Title: C6, Sixth complement component, Gallus gallus

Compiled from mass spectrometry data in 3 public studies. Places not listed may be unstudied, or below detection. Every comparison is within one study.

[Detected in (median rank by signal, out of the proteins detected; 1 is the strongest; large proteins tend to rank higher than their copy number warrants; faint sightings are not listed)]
- blood plasma | rank 120 of 410 (2 studies, 100 to 130)

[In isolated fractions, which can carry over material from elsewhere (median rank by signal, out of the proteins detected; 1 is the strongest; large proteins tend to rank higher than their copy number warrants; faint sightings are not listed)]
- egg yolk, extracellular vesicles | rank 120 of 490 (1 study)

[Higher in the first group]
- blood plasma of broiler chickens; severe necrotic enteritis vs control: 4.3-fold (n=9)